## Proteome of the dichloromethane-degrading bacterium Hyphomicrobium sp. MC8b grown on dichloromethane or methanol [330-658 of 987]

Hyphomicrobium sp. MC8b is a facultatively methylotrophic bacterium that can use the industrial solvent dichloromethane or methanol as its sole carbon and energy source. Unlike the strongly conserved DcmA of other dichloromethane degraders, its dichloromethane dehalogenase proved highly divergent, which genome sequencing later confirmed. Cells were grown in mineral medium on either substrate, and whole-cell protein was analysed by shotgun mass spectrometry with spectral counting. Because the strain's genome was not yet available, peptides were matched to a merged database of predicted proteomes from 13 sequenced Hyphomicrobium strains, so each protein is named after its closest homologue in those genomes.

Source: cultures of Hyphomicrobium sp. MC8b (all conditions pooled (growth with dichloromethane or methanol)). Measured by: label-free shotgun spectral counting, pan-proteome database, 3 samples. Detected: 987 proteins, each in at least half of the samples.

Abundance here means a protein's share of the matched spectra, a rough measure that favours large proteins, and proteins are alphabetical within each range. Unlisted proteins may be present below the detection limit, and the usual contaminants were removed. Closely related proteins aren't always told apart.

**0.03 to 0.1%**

| gene name | protein |
| --- | --- |
| adc | Acetoacetate decarboxylase |
| argB | Acetylglutamate kinase |
| argD | Acetylornithine aminotransferase |
| aroC | Chorismate synthase |
| aroK | Multifunctional fusion protein |
| atpH | ATP synthase subunit delta |
| carA | Carbamoyl phosphate synthase small chain |
| cysI | Sulfite reductase |
| cysS | Cysteine--tRNA ligase |
| dapB | 4-hydroxy-tetrahydrodipicolinate reductase |
| dapF | Diaminopimelate epimerase |
| dksA | RNA polymerase-binding transcription factor DksA |
| dnaJ | Chaperone protein DnaJ |
| fabH | Beta-ketoacyl-[acyl-carrier-protein] synthase III |
| ftsY | Signal recognition particle receptor FtsY |
| glmM | Phosphoglucosamine mutase |
| glmS | Glutamine--fructose-6-phosphate aminotransferase [isomerizing] |
| glnD | Bifunctional uridylyltransferase/uridylyl-removing enzyme |
| hemF | Oxygen-dependent coproporphyrinogen-III oxidase |
| hflX | GTPase HflX |
| hisC | Histidinol-phosphate aminotransferase |
| hslV | ATP-dependent protease subunit HslV |
| HYPDE_22753 | Alpha-2-macroglobulin |
| HYPDE_23258 | CBS domain-containing protein |
| HYPDE_23643 | Crotonyl-CoA reductase |
| HYPDE_23653 | Methylmalonyl-CoA mutase large subunit |
| HYPDE_23958 | Glycerate dehydrogenase |
| HYPDE_24023 | Phosphate-binding protein PstS |
| HYPDE_24038 | Peptidase M75, Imelysin |
| HYPDE_24398 | Phasin domain-containing protein |
| HYPDE_27668 | Biotin carboxylase |
| HYPDE_27673 | Biotin carboxyl carrier protein of acetyl-CoA carboxylase |
| HYPDE_27708 | Penicillin-binding protein 1A |
| HYPDE_28503 | Peptidase M20 dimerisation domain-containing protein |
| HYPDE_28758 | Histone family protein DNA-binding protein |
| HYPDE_28918 | RNA-metabolising metallo-beta-lactamase |
| HYPDE_29748 | Propionyl-CoA carboxylase beta chain |
| HYPDE_30108 | Malonyl-CoA decarboxylase |
| HYPDE_30113 | Metalloprotease |
| HYPDE_30173 | Invasion associated locus B family protein |
| HYPDE_30283 | MarR family transcriptional regulator |
| HYPDE_30318 | Fis family two component sigma-54 specific transcriptional regulator |
| HYPDE_30483 | Replicative DNA helicase |
| HYPDE_30838 | Methylenetetrahydrofolate reductase |
| HYPDE_31068 | DUF2059 domain-containing protein |
| HYPDE_31343 | 40-residue YVTN family beta-propeller repeat protein |
| HYPDE_31533 | SAM-dependent methyltransferase |
| HYPDE_31568 | Dihydrofolate reductase |
| HYPDE_32883 | Glucose sorbosone dehydrogenase |
| HYPDE_33043 | MarR family transcriptional regulator |
| HYPDE_33398 | Acetolactate synthase |
| HYPDE_33988 | Uncharacterized protein |
| HYPDE_34003 | DUF1134 domain-containing protein |
| HYPDE_34168 | GTP pyrophosphokinase rsh |
| HYPDE_34548 | Aldehyde dehydrogenase |
| HYPDE_34598 | Signal peptide peptidase SppA, 36K type |
| HYPDE_35518 | Chitooligosaccharide deacetylase |
| HYPDE_35828 | Probable fructose-bisphosphate aldolase class 1 |
| HYPDE_35863 | Lipid A ABC exporter family, fused ATPase and inner membrane subunits |
| HYPDE_35918 | NADH dehydrogenase (Quinone) |
| HYPDE_35923 | Formate dehydrogenase subunit alpha |
| HYPDE_35938 | Elongation factor G |
| HYPDE_35948 | aspartate transaminase |
| HYPDE_36058 | Phosphatidylethanolamine N-methyltransferase |
| HYPDE_36258 | NADH:flavin oxidoreductase/NADH oxidase |
| HYPDE_36353 | Helicase HerA-like C-terminal domain-containing protein |
| HYPDE_36753 | NAD(P) transhydrogenase subunit alpha part 1 |
| HYPDE_36768 | Oligoendopeptidase F |
| HYPDE_36873 | Glutamate synthase |
| HYPDE_36898 | UDP-glucose 4-epimerase |
| HYPDE_37138 | Cobalamin biosynthesis protein CobW |
| HYPDE_37498 | Coenzyme A transferase |
| HYPDE_37608 | NYN domain-containing protein |
| HYPDE_37953 | DSBA oxidoreductase |
| HYPDE_38048 | Threonine synthase |
| HYPDE_38138 | Secretion protein HlyD |
| HYPDE_38498 | Response regulator receiver protein |
| HYPDE_38928 | Phosphoenolpyruvate carboxylase |
| HYPDE_39543 | MaoC domain-containing protein dehydratase |
| HYPDE_39603 | Aconitate hydratase |
| HYPDE_40008 | Phasin |
| HYPDE_41403 | LemA family protein |
| HYPDE_41503 | Putative NADH dehydrogenase/NAD(P)H nitroreductase HYPDE_41503 |
| HYPDE_41533 | PhoH-like protein |
| HYPDE_41558 | Methionine adenosyltransferase |
| HYPDE_41628 | 3-hydroxyacyl-[acyl-carrier-protein] dehydratase FabA |
| HYPDE_41738 | DUF4167 domain-containing protein |
| HYPDE_41813 | 2-polyprenylphenol 6-hydroxylase |
| ihfB | Integration host factor subunit beta |
| ilvD | Dihydroxy-acid dehydratase |
| ilvE | Branched-chain-amino-acid aminotransferase |
| infC | Translation initiation factor IF-3 |
| ispE | 4-diphosphocytidyl-2-C-methyl-D-erythritol kinase |
| ispG | 4-hydroxy-3-methylbut-2-en-1-yl diphosphate synthase (flavodoxin) |
| ispH | 4-hydroxy-3-methylbut-2-enyl diphosphate reductase |
| kdsA | 2-dehydro-3-deoxyphosphooctonate aldolase |
| kup | Probable potassium transport system protein Kup |
| leuD | 3-isopropylmalate dehydratase small subunit |
| lptD | LPS-assembly protein LptD |
| lpxA | Acyl-[acyl-carrier-protein]--UDP-N-acetylglucosamine O-acyltransferase |
| lpxB | Lipid-A-disaccharide synthase |
| mfd | Transcription-repair-coupling factor |
| mtnP | S-methyl-5'-thioadenosine phosphorylase |
| murE | UDP-N-acetylmuramoyl-L-alanyl-D-glutamate--2,6-diaminopimelate ligase |
| murG | UDP-N-acetylglucosamine--N-acetylmuramyl-(pentapeptide) pyrophosphoryl-undecaprenol N-acetylglucosamine transferase |
| mutS | DNA mismatch repair protein MutS |
| nadK | NAD kinase |
| nuoB | NADH-quinone oxidoreductase subunit B |
| nuoC | NADH-quinone oxidoreductase subunit C |
| pckA | Phosphoenolpyruvate carboxykinase (ATP) |
| pgk | Phosphoglycerate kinase |
| pheS | Phenylalanine--tRNA ligase alpha subunit |
| plsX | Phosphate acyltransferase |
| potA | Spermidine/putrescine import ATP-binding protein PotA |
| pqqC | Pyrroloquinoline-quinone synthase |
| prfB | Peptide chain release factor 2 |
| proA | Gamma-glutamyl phosphate reductase |
| proB | Glutamate 5-kinase |
| proS | Proline--tRNA ligase |
| psd | Phosphatidylserine decarboxylase proenzyme |
| purD | Phosphoribosylamine--glycine ligase |
| purF | Amidophosphoribosyltransferase |
| purH | Bifunctional purine biosynthesis protein PurH |
| purK | N5-carboxyaminoimidazole ribonucleotide synthase |
| purM | Phosphoribosylformylglycinamidine cyclo-ligase |
| purQ | Phosphoribosylformylglycinamidine synthase subunit PurQ |
| pyrB | Aspartate carbamoyltransferase |
| pyrH | Uridylate kinase |
| ribB | 3,4-dihydroxy-2-butanone 4-phosphate synthase |
| rpiA | Ribose-5-phosphate isomerase A |
| rplR | Large ribosomal subunit protein uL18 |
| rplT | Large ribosomal subunit protein bL20 |
| rplX | Large ribosomal subunit protein uL24 |
| rpmB | Large ribosomal subunit protein bL28 |
| rpmC | Large ribosomal subunit protein uL29 |
| rpmD | Large ribosomal subunit protein uL30 |
| rpmI | Large ribosomal subunit protein bL35 |
| rpoH | RNA polymerase sigma factor RpoH |
| rpoZ | DNA-directed RNA polymerase subunit omega |
| rpsK | Small ribosomal subunit protein uS11 |
| rpsP | Small ribosomal subunit protein bS16 |
| ruvB | Holliday junction branch migration complex subunit RuvB |
| SAMN04488557_0038 | Ornithine carbamoyltransferase |
| SAMN04488557_0240 | Xaa-Pro aminopeptidase |
| SAMN04488557_0245 | DNA 3'-5' helicase |
| SAMN04488557_0248 | Phasin protein |
| SAMN04488557_0266 | Glycosyltransferase involved in cell wall bisynthesis |
| SAMN04488557_0278 | Ribonuclease D |
| SAMN04488557_0381 | Pyruvate dehydrogenase E1 component |
| SAMN04488557_0382 | Dihydrolipoamide acetyltransferase component of pyruvate dehydrogenase complex |
| SAMN04488557_0411 | Carboxymethylenebutenolidase |
| SAMN04488557_0418 | Uncharacterized protein |
| SAMN04488557_0427 | Phosphate-specific transport system accessory protein PhoU |
| SAMN04488557_0452 | Pilus assembly protein CpaC |
| SAMN04488557_0455 | Pilus assembly protein CpaF |
| SAMN04488557_0463 | Microcin C transport system ATP-binding protein |
| SAMN04488557_0470 | prephenate dehydratase |
| SAMN04488557_0723 | Methylmalonyl-CoA mutase |
| SAMN04488557_0736 | DNA-binding protein H-NS |
| SAMN04488557_0741 | Uncharacterized protein |
| SAMN04488557_0766 | catalase |
| SAMN04488557_0800 | DUF1153 domain-containing protein |
| SAMN04488557_0835 | NADPH2:quinone reductase |
| SAMN04488557_0839 | ATP-binding cassette, subfamily B |
| SAMN04488557_0841 | MotA/TolQ/ExbB proton channel family protein |
| SAMN04488557_0842 | Inositol-1-monophosphatase |
| SAMN04488557_0875 | Cellulose biosynthesis protein BcsQ |
| SAMN04488557_0940 | Xaa-Pro dipeptidyl-peptidase-like domain-containing protein |
| SAMN04488557_0946 | Iron-regulated ABC transporter permease protein SufD |
| SAMN04488557_0951 | DEAD-box ATP-dependent RNA helicase RhpA |
| SAMN04488557_0969 | diguanylate cyclase |
| SAMN04488557_1032 | Cytochrome c, mono-and diheme variants |
| SAMN04488557_1036 | Predicted 5' DNA nuclease, flap endonuclease-1-like, helix-3-turn-helix (H3TH) domain |
| SAMN04488557_1076 | Nitrogen regulatory protein P-II |
| SAMN04488557_1140 | Peptidyl-prolyl cis-trans isomerase |
| SAMN04488557_1152 | Transmembrane protein |
| SAMN04488557_1160 | asparagine synthase (glutamine-hydrolyzing) |
| SAMN04488557_1162 | MoxR-like ATPase |
| SAMN04488557_1227 | Acetolactate synthase small subunit |
| SAMN04488557_1411 | Vitamin B12 transporter |
| SAMN04488557_1449 | Oligopeptidase B |
| SAMN04488557_1552 | Homoserine dehydrogenase |
| SAMN04488557_1554 | Polyhydroxyalkanoate synthase |
| SAMN04488557_1556 | O-acetylhomoserine sulfhydrylase |
| SAMN04488557_1570 | Cu+-exporting ATPase |
| SAMN04488557_1591 | Pseudouridine synthase |
| SAMN04488557_1648 | Glycosyl transferases group 1 |
| SAMN04488557_1670 | DNA-binding response regulator, NarL/FixJ family, contains REC and HTH domains |
| SAMN04488557_1672 | Response regulator receiver domain-containing protein |
| SAMN04488557_1677 | Glucoamylase (Glucan-1,4-alpha-glucosidase), GH15 family |
| SAMN04488557_1801 | Enamine deaminase RidA, house cleaning of reactive enamine intermediates, YjgF/YER057c/UK114 family |
| SAMN04488557_1866 | Efflux pump membrane transporter |
| SAMN04488557_1912 | Aldehyde dehydrogenase (Acceptor) |
| SAMN04488557_1914 | 4-aminobutyrate aminotransferase apoenzyme |
| SAMN04488557_1915 | Beta-alanine--pyruvate transaminase |
| SAMN04488557_1917 | Lectin-like protein BA14k |
| SAMN04488557_1925 | Riboflavin synthase |
| SAMN04488557_2046 | DNA polymerase III subunit alpha |
| SAMN04488557_2103 | Protoporphyrinogen oxidase |
| SAMN04488557_2139 | Dihydroorotase |
| SAMN04488557_2190 | DNA-binding response regulator, NarL/FixJ family, contains REC and HTH domains |
| SAMN04488557_2196 | Methanol dehydrogenase [cytochrome c] subunit 2 |
| SAMN04488557_2197 | MoxR-like ATPase |
| SAMN04488557_2305 | N-carbamoyl-L-amino-acid hydrolase |
| SAMN04488557_2361 | Methylmalonyl-CoA mutase metallochaperone MeaB |
| SAMN04488557_2445 | 16S rRNA (Cytosine967-C5)-methyltransferase |
| SAMN04488557_2453 | Cu(I)/Ag(I) efflux system membrane protein CusA/SilA |
| SAMN04488557_2526 | PQQ-dependent dehydrogenase, methanol/ethanol family |
| SAMN04488557_2531 | Uncharacterized protein |
| SAMN04488557_2543 | Squalene-hopene/tetraprenyl-beta-curcumene cyclase |
| SAMN04488557_2612 | Zinc protease |
| SAMN04488557_2622 | 3-methylmercaptopropionyl-CoA ligase |
| SAMN04488557_2649 | mannose-1-phosphate guanylyltransferase |
| SAMN04488557_2656 | Protein HflK |
| SAMN04488557_2707 | Amino acid transporter |
| SAMN04488557_2717 | Curved DNA-binding protein |
| SAMN04488557_2727 | Isoquinoline 1-oxidoreductase, beta subunit |
| SAMN04488557_2731 | Outer membrane protein OmpA |
| SAMN04488557_2745 | Hypoxanthine phosphoribosyltransferase |
| SAMN04488557_2751 | Vitamin B12-dependent ribonucleotide reductase |
| SAMN04488557_2762 | Beta-ketothiolase |
| SAMN04488557_2774 | Fur family transcriptional regulator, zinc uptake regulator |
| SAMN04488557_2776 | 2-keto-4-pentenoate hydratase/2-oxohepta-3-ene-1,7-dioic acid hydratase (Catechol pathway) |
| SAMN04488557_2831 | Cytochrome P450 |
| SAMN04488557_2892 | Hydrophobe/amphiphile efflux-1 (HAE1) family protein |
| SAMN04488557_2902 | Probable branched-chain-amino-acid aminotransferase |
| SAMN04488557_2975 | Non-heme chloroperoxidase |
| SAMN04488557_3005 | Starvation-inducible DNA-binding protein |
| SAMN04488557_3011 | Glycine betaine/proline transport system substrate-binding protein |
| SAMN04488557_3021 | UDP-glucose 6-dehydrogenase |
| SAMN04488557_3038 | Methyl-accepting chemotaxis protein |
| SAMN04488557_3059 | Flagellin |
| SAMN04488557_3080 | CBS domain-containing protein |
| SAMN04488557_3089 | Glutamate synthase domain-containing protein 2 |
| SAMN04488557_3090 | Gamma-glutamylmethylamide synthetase |
| SAMN04488557_3093 | Phosphoribulokinase |
| SAMN04488557_3095 | Putative proteasome-type protease |
| SAMN04488557_3097 | Uncharacterized conserved protein, Alpha-E superfamily |
| SAMN04488557_3115 | Two component transcriptional regulator, LuxR family |
| SAMN04488557_3136 | Transcriptional regulator, CarD family |
| SAMN04488557_3161 | Parvulin-like PPIase |
| SAMN04488557_3178 | Uncharacterized conserved protein, circularly permuted ATPgrasp superfamily |
| SAMN04488557_3216 | Dihydrolipoyl dehydrogenase |
| SAMN04488557_3228 | Predicted oxidoreductase |
| SAMN04488557_3236 | Sugar or nucleoside kinase, ribokinase family |
| SAMN04488557_3293 | Aspartate/methionine/tyrosine aminotransferase |
| SAMN04488557_3297 | DNA-binding response regulator, OmpR family, contains REC and winged-helix (WHTH) domain |
| SAMN04488557_3368 | DNA-binding transcriptional regulator, LysR family |
| SAMN04488557_3369 | Thioredoxin reductase |
| SAMN04488557_3407 | Peroxiredoxin, Ohr subfamily |
| SAMN04488557_3435 | Glyoxylate reductase |
| SAMN04488557_3439 | 3-oxoacyl-[acyl-carrier-protein] synthase 1 |
| SAMN04488557_3454 | Transcriptional regulator, contains XRE-family HTH domain |
| SAMN04488557_3465 | Fe-S cluster biogenesis protein NfuA, 4Fe-4S-binding domain |
| SAMN04488557_3475 | Lon N-terminal domain-containing protein |
| SAMN04488557_3476 | Thioredoxin |
| SAMN04488557_3568 | ATP-dependent RNA helicase DeaD |
| SAMN04488557_3613 | Clp amino terminal domain-containing protein, pathogenicity island component |
| SAMN04488557_3625 | Corrinoid adenosyltransferase |
| SAMN04488557_3638 | 2-dehydropantoate 2-reductase |
| SAMN04488557_3648 | MOSC domain-containing protein |
| SAMN04488557_3705 | Beta-methylmalyl-CoA/L-malyl-CoA lyase |
| SAMN04488557_3707 | Invasion protein IalB, involved in pathogenesis |
| SAMN04488557_3724 | Glucans biosynthesis protein |
| SAMN04488557_3731 | Ferredoxin--NADP reductase |
| SAMN04488557_3732 | Ferredoxin, 2Fe-2S |
| SAMN04488557_3734 | Apolipoprotein A1/A4/E domain-containing protein |
| SAMN04488557_3753 | Formylmethanofuran dehydrogenase, subunit B |
| SAMN04488557_3756 | Formylmethanofuran dehydrogenase, subunit C |
| SAMN04488557_3862 | sulfate adenylyltransferase |
| SAMN04488557_3865 | Sulfite reductase |
| SAMN04488557_3873 | 4a-hydroxytetrahydrobiopterin dehydratase |
| SAMN04488557_3897 | Uncharacterized protein |
| SAMN04488557_3933 | Putrescine-binding periplasmic protein |
| SAMN04488557_3934 | L-glutamine synthetase |
| SAMN04488557_3938 | Response regulator receiver domain-containing protein |
| SAMN04488557_3971 | serine-type D-Ala-D-Ala carboxypeptidase |
| SAMN04488557_4039 | Colicin import membrane protein |
| SAMN04488557_4056 | Methionine synthase |
| SAMN04488557_4082 | SnoaL-like domain-containing protein |
| SAMN04488557_4083 | N-acetyltransferase domain-containing protein |
| SAMN04488557_4119 | Cyclopropane-fatty-acyl-phospholipid synthase |
| SAMN04488557_4122 | Acyl-coenzyme A dehydrogenase |
| SAMN04488557_4131 | Citramalate synthase |
| SAMN04488557_4139 | NAD(P)-dependent dehydrogenase, short-chain alcohol dehydrogenase family |
| SAMN04488557_4153 | Threonine dehydratase |
| SAMN04488557_4168 | DNA-binding transcriptional regulator, MarR family |
| SAMN04488557_4191 | Aminopeptidase N |
| SAMN04488557_4198 | Two component transcriptional regulator, winged helix family |
| SAMN04488557_4206 | Two component transcriptional regulator, winged helix family |
| selA | L-seryl-tRNA(Sec) selenium transferase |
| smc | Chromosome partition protein Smc |
| tgt | Queuine tRNA-ribosyltransferase |
| thiC | Phosphomethylpyrimidine synthase |
| thyA | Thymidylate synthase |
| tpiA | Triosephosphate isomerase |
| trpB | Tryptophan synthase beta chain |
| trpD | Anthranilate phosphoribosyltransferase |
| tyrS | Tyrosine--tRNA ligase |
| xseA | Exodeoxyribonuclease 7 large subunit |
| yidC | Membrane protein insertase YidC |

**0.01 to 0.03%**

| gene | description |
| --- | --- |
| argJ | Arginine biosynthesis bifunctional protein ArgJ |
| hisF | Imidazole glycerol phosphate synthase subunit HisF |
| HYPDE_30828 | Methionine synthase |
| HYPDE_31413 | Parvulin-like PPIase |
| HYPDE_33493 | DUF1476 domain-containing protein |
| murC | UDP-N-acetylmuramate--L-alanine ligase |
| nrdR | Transcriptional repressor NrdR |
| rnc | Ribonuclease 3 |
| SAMN04488557_0399 | ATP-dependent helicase/nuclease subunit B |
| SAMN04488557_0601 | Pyruvate kinase |
| SAMN04488557_1789 | MerR HTH family regulatory protein |
| SAMN04488557_1892 | Aminomethyltransferase |
| SAMN04488557_1896 | Tautomerase enzyme |
| SAMN04488557_2143 | Uncharacterized conserved protein |
| SAMN04488557_2397 | Uncharacterized protein |
| SAMN04488557_2583 | Histidine--tRNA ligase |
| SAMN04488557_2662 | Stringent starvation protein B |
| SAMN04488557_2753 | prephenate dehydrogenase |
| SAMN04488557_3035 | Chemotaxis protein CheA |
| SAMN04488557_3281 | Citrate lyase subunit beta / citryl-CoA lyase |
| SAMN04488557_3332 | N-carbamoylputrescine amidase |
| SAMN04488557_3333 | Agmatine deiminase |
| SAMN04488557_3737 | Uncharacterized protein |
| SAMN04488557_3923 | Anaerobic selenocysteine-containing dehydrogenase |
| SAMN04488557_3937 | histidine kinase |
| secF | Protein-export membrane protein SecF |
| trpC | Indole-3-glycerol phosphate synthase |
| uvrB | UvrABC system protein B |